HYAL1 – Hyaluronidase-1, Homo sapiens

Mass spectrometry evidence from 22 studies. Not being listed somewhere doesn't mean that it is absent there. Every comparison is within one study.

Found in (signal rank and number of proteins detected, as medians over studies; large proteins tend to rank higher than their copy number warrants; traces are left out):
urine | rank 390 of 2000 (7 studies, 180 to 1100)
NP/inner annulus fibrosus | rank 370 of 990 (1 study)
blood plasma | rank 520 of 960 (4 studies, 380 to 740)
cerebrospinal fluid | rank 780 of 1300 (2 studies, 660 to 910)
iPSC-derived dopaminergic neurons | rank 4400 of 8800 (1 study)

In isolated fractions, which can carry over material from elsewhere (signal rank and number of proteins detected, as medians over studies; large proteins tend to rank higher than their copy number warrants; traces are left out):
urine, extracellular vesicles | rank 290 of 2700 (3 studies, 110 to 420)

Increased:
human Ff-I01 iPSCs differentiated into hepatocyte-like cells in 2D culture; day 13 of differentiation vs day 0 iPSCs: 6.5x (n=3)
human Ff-I01 iPSCs differentiated into hepatocyte-like cells in 2D culture; day 17 of differentiation vs day 0 iPSCs: 40x (n=2)
human Ff-I01 iPSCs differentiated into hepatocyte-like cells in 2D culture; day 21 of differentiation vs day 0 iPSCs: 57x (n=3)
tissue-engineered human veins; reconditioning with whole blood vs decellularized: 3.3x (n=15)

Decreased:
early-stage non-small cell lung cancer tumours; large cell carcinoma vs adenocarcinoma: 1.3x (n=22)
human NCI-H1944 lung adenocarcinoma cells; IFN-γ (24 h) vs no IFN-γ, both with negative control siRNA: 1.4x (n=3)
human NCI-H1944 lung adenocarcinoma cells; IFN-γ (48 h) vs no IFN-γ, both with negative control siRNA: 1.9x (n=3)
human NCI-H1944 lung adenocarcinoma cells; IFN-γ (24 h) vs no IFN-γ, both with PTP4A1 siRNA: 1.5x (n=3)
human NCI-H1944 lung adenocarcinoma cells; IFN-γ (48 h) vs no IFN-γ, both with PTP4A1 siRNA: 1.8x (n=3)
urine of adult people; CKD stage 3 vs healthy controls: 6.8x (n=6)
urine of adult people; CKD stage 5 vs healthy controls: 19x (n=6)
urine of adult people; CKD stage 5 vs CKD stage 1: 9.6x (n=9)